# LC-MS/MS (positive mode) metabolite profile of lung from wild-type C57BL/6J female mice breathing room air

Lungs of lean young adult female C57BL/6J mice were collected a day after three hours of room-air exposure in a chamber, perfused free of blood, and extracted for liquid chromatography–tandem mass spectrometry in positive ion mode. This mode favours amino acids, acylcarnitines, choline compounds and lysophospholipids.

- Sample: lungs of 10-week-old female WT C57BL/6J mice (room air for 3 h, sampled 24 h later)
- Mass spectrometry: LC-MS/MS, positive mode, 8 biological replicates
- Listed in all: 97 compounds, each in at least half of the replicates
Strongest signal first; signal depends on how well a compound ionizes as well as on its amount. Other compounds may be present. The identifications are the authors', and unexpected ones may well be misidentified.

Leucine; CAR 2:0; Phenylalanine; Glycerophosphocholine; Valine; Nicotinamide; Creatine; Isoleucine; Glutathione disulfide; Proline.
Carnitine; Tyrosine; LPC 16:0; Choline; AMP; LPE 22:6; Methionine; LPE 20:4; Glutathione; Glutamine.
Tryptophan; LPC 18:0; 3-Dehydrocarnitine; Sphingosine; Betaine; LPE 22:5; Arginine; Phosphocholine; Taurine; LPC 20:4.
Ergothioneine; LPC 16:1; CAR 3:0; CAR 16:0; LPC 18:2; Pantothenic acid; Deoxycarnitine; LPC 22:6; gamma-Glutamylglutamic acid; LPC 18:1.
Cytidine; Heme; CAR 4:0; LPC 14:0; CAR 18:0; Guanosine; CMP; Threonine; GMP; Adenosine.
gamma-Glutamylglutamine; CAR 18:1; Sphinganine; Hydroxyisovalerylcarnitine; Spermidine; Ophthalmic acid; C-Glycosyltryptophan; S-Methylglutathione; 5-Aminovaleric acid; UMP.
Isovalerylcarnitine; LPC 22:5; Isobutyrylcarnitine; Hydroxybutyrylcarnitine; Stachydrine; 5'-Methylthioadenosine; UDP-N-acetylhexosamine; CAR 5:0; Citrulline; CDP-ethanolamine.
N-delta-Acetylornithine; Trigonelline; Pipecolic acid; CDP-choline; Kynurenine; Prolylproline; Pro-Hyp-Pro; ADMA or SDMA; IMP; gamma-Glutamylleucine.
Cysteine-glutathione disulfide; Methionine sulfoxide; Glycylproline; Glycylleucine; LPC 20:0; 3-Ureidopropionic acid; 1-Methyladenosine; Succinylcarnitine; Homocitrulline; gamma-Glutamylthreonine.
Corticosterone; Riboflavin; gamma-Glutamyltyrosine; NAD+; gamma-Glutamylphenylalanine; LPC 17:0; Biopterin.

The share of glutathione disulfide exceeds that of reduced glutathione, which often reflects oxidation during extraction.